ALDOC – Fructose-bisphosphate aldolase, Bos taurus

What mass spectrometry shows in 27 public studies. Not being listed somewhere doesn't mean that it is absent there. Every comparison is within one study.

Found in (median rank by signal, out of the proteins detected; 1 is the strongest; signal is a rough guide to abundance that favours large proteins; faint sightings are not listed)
cerebral cortex: no. 26 of 1200 (1 study)
arcuate nucleus: no. 65 of 4300 (1 study)
vitreous humor: no. 39 of 1200 (1 study)
longissimus thoracis muscle: no. 76 of 600 (1 study)
oocytes: no. 120 of 700 (2 studies, 98 to 140)
cumulus cells: no. 220 of 2100 (1 study)
anterior pituitary: no. 330 of 3800 (1 study)
embryo: no. 230 of 1700 (1 study)
sperm: no. 250 of 1700 (3 studies, 210 to 380)
corpus luteum: no. 270 of 1700 (1 study)
4-6 cell embryo: no. 360 of 1600 (1 study)
8-12 cell embryo: no. 360 of 1600 (1 study)
milk somatic cells: no. 380 of 1500 (1 study)
testis: no. 780 of 4400 (1 study)
kidney: no. 950 of 5200 (1 study)
submandibular gland: no. 800 of 3100 (1 study)
granulosa cells: no. 1200 of 4100 (1 study)
rumen epithelium: no. 1100 of 3000 (1 study)
blastocyst: no. 1200 of 2200 (2 studies, 920 to 1400)
MDBK cells: no. 1900 of 3100 (1 study)
MDBK cells (Bos taurus with Caprine alphaherpesvirus 1): no. 2000 of 3100 (1 study)
myoblasts: no. 2800 of 4800 (1 study)

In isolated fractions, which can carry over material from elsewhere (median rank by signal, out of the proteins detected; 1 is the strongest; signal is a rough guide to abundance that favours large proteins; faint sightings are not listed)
rod outer segments, membranes: no. 110 of 2900 (1 study)
lens cortex, soluble fraction: no. 150 of 710 (1 study)
ovarian medulla, decellularized extracellular matrix: no. 290 of 2200 (1 study)
ovarian cortex, decellularized extracellular matrix: no. 270 of 1900 (1 study)
lens cortex, insoluble fraction: no. 350 of 1200 (1 study)
oviduct, decellularized extracellular matrix: no. 550 of 2500 (1 study)
endometrium, decellularized extracellular matrix: no. 560 of 1900 (1 study)

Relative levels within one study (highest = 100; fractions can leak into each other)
ovarian medulla decellularized extracellular matrix 100, ovarian cortex decellularized extracellular matrix 85, oviduct decellularized extracellular matrix 42, endometrium decellularized extracellular matrix 36

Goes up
culture medium of knee articular cartilage explants from 1-2-week-old calves | dexamethasone vs untreated | 1.8x (n=3)
corpus luteum of German Fleckvieh dairy cows | estrous cycle day 8-12 vs day 5-7 | 4.4x (n=8)

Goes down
culture medium of knee articular cartilage explants from 1-2-week-old calves | mechanical injury vs uninjured | 3.8x (n=3)
culture medium of knee articular cartilage explants from 1-2-week-old calves | injury plus cytokines vs untreated | 2.5x (n=3)
corpus luteum of German Fleckvieh dairy cows | estrous cycle day >18 vs day 13-17 (regression) | 2.2x (n=8)
pools of 4 in vivo-developed embryos from Holstein donor cows | blastocyst vs 8-12 cell stage | 2.2x (n=4)